## Rattus norvegicus Timm29, Translocase of inner mitochondrial membrane 29

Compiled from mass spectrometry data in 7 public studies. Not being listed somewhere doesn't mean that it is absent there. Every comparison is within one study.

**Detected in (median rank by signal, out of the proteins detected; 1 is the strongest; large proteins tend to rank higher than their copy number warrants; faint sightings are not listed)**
- hippocampus [#2200 of 8500 (2 studies, 470 to 4000)]
- cerebellar white matter [#2100 of 4900 (1 study)]
- right ventricle [#2300 of 5300 (1 study)]
- cerebellum molecular layer [#2200 of 5100 (1 study)]
- left ventricle [#2300 of 5400 (1 study)]
- right atrium [#2700 of 5700 (1 study)]
- left atrium [#2800 of 5600 (1 study)]
- heart [#3100 of 6700 (1 study)]
- neurointermediate lobe of pituitary [#4100 of 7000 (1 study)]
- primitive heart tube [#4800 of 7100 (1 study)]